Nicotinate phosphoribosyltransferase (Naprt), Rattus norvegicus

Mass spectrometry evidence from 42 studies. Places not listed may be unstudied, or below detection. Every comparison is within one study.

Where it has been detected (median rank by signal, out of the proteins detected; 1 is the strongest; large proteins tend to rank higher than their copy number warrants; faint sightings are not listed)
  kidney — rank 780 of 4000 (6 studies, 500 to 5300)
  kidney tubules — rank 1100 of 5900 (1 study)
  skeletal muscle — rank 1200 of 3400 (1 study)
  liver — rank 1200 of 3500 (10 studies, middle half 1000 to 1400)
  spinal cord — rank 1600 of 5500 (4 studies, 790 to 3800)
  left ventricle — rank 1500 of 5400 (1 study)
  urine — rank 920 of 1900 (1 study)
  right ventricle — rank 1600 of 5300 (1 study)
  submandibular gland — rank 1600 of 4700 (1 study)
  right atrium — rank 1900 of 5700 (1 study)
  left atrium — rank 1900 of 5600 (1 study)
  heart — rank 1800 of 4200 (7 studies, 1100 to 2800)
  PC12 cells — rank 1200 of 1900 (1 study)
  cerebellar white matter — rank 2100 of 4900 (1 study)
  glomerulus — rank 2400 of 6200 (1 study)
  heart ventricle — rank 1400 of 2100 (1 study)
  primary hepatocytes — rank 1500 of 2200 (1 study)
  heart left ventricle — rank 2000 of 3400 (3 studies, 1000 to 2400)
  cerebellum molecular layer — rank 2500 of 5100 (1 study)
  prostate — rank 2300 of 3900 (1 study)
  cultured neuronal cells — rank 3100 of 6300 (1 study)
  neurointermediate lobe of pituitary — rank 3800 of 7000 (1 study)
  trigeminal ganglion — rank 3200 of 4800 (1 study)

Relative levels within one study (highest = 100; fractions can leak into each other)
  kidney 100, liver 20, heart 17, lung 13, down to brain 11
  skeletal muscle 100, kidney 61, lung 5, testis 4

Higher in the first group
  hypoxia-ischemia with placebo vs sham surgery, in right brain hemisphere of postnatal day 7 Wistar rat pups: 2.3x (n=12)
  NHE6 knockout vs wild type, in hippocampus of young (1.5-month-old) male rats: 1.4x (n=7)
  NHE6 knockout vs wild type, in hippocampus of 8.5-month-old male rats: 1.8x (n=7)

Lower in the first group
  angiotumoroid (tumor cells plus microvascular fragments) vs tumor cell spheroid, in angiotumoroids of primary rat breast tumor cells co-cultured with adipose-derived microvascular fragments in low-attachment culture vs spheroids of primary rat breast tumor cells grown in low-attachment culture: 3.1x (n=4)
  angiotumoroid (tumor cells plus microvascular fragments) vs microvascular fragment spheroid, in angiotumoroids of primary rat breast tumor cells co-cultured with adipose-derived microvascular fragments in low-attachment culture vs spheroids of rat adipose-derived microvascular fragments grown in low-attachment culture: 1.9x (n=4)
  spontaneously hypertensive vs normotensive Wistar Kyoto rats at 30 weeks, in cerebral arteries of spontaneously hypertensive rats vs cerebral arteries of Wistar Kyoto rats: 2.8x (n=4)
  spontaneously hypertensive vs Wistar Kyoto rats, both 30 weeks old, in frontal cortex of 30-week-old rats: 1.8x (n=4)
  spontaneously hypertensive vs Wistar Kyoto rats, both 40 weeks old, in frontal cortex of 40-week-old rats: 1.8x (n=4)
  Rbm20 knockout vs wild type, in ventricular heart tissue of 3-week-old rats: 2.5x (n=8)
  Tbx18 transduction vs GFP transduction, in neonatal rat ventricular myocytes in culture: 1.7x (n=5)

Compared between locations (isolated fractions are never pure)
  kidney vs lung, in Rattus norvegicus: 8.3x higher (n=8, technical repeats)
  tubules vs glomeruli, after ex vivo perifusion, in Rattus norvegicus: 4.3x higher (n=3)
  left atrium vs left ventricle, in heart tissue of rats: 1.6x lower (n=3)
  lung vs kidney, in Rattus norvegicus: 13x lower (n=4)
  leg muscle vs kidney, in Rattus norvegicus: 1.8x higher (n=4)
  testis vs liver, both fresh frozen, in Rattus norvegicus: quantified only in liver frozen (n=4)
  testis vs kidney, in Rattus norvegicus: 13x lower (n=4)